PP_4802 UPF0250 protein PP_4802 in Pseudomonas putida [Q88DM3]

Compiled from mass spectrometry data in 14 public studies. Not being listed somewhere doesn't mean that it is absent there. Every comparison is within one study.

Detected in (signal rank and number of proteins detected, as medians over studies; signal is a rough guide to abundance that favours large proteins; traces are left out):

- cultured cells — #860 of 2000 (14 studies, middle half 720 to 970)

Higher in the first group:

- gacA deletion vs parent strain, in engineered Pseudomonas putida KT2440 strain 2162 cells: 2x (n=4)
- isoprenol vs no isoprenol, in Pseudomonas putida KT2440 strain HGL0500 cultured in M9 glucose medium: 1.6x (n=3)

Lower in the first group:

- acetate vs glucose as carbon source, in Pseudomonas putida KT2440 wild-type strain cultures: 2.8x (n=3)
- glucose with acetate vs glucose alone, in Pseudomonas putida KT2440 wild-type strain cultures: 1.7x (n=3)
- acetate-evolved clone vs parental strain, both grown in 100 mM acetate, in genome-reduced Pseudomonas putida KT2440 SEM1.4 cells grown on acetate minimal medium: 4x (n=4)
- gacA E197K and fabB L77P double mutant vs parental strain, both grown in 100 mM acetate, in genome-reduced Pseudomonas putida KT2440 SEM1.4 cells grown on acetate minimal medium: 2.2x (n=4)